**BAR/IMD domain-containing adapter protein 2 (BAIAP2), Canis lupus**

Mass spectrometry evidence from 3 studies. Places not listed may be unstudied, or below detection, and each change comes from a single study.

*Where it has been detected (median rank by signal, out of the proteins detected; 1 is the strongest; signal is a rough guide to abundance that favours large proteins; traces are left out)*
- endothelial colony-forming cells [#1900 of 7200 (1 study)]

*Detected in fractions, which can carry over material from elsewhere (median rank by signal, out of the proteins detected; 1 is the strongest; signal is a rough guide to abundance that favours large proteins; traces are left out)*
- MDCK cells, extracellular vesicles [#110 of 570 (1 study)]

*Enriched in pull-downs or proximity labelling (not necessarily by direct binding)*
- Pals1-APEX2-EGFP (0 min) vs NES-APEX2 control — streptavidin pull-downs of APEX2 proximity-labelled proteins from MDCK-II cells — 2.4x (n=4)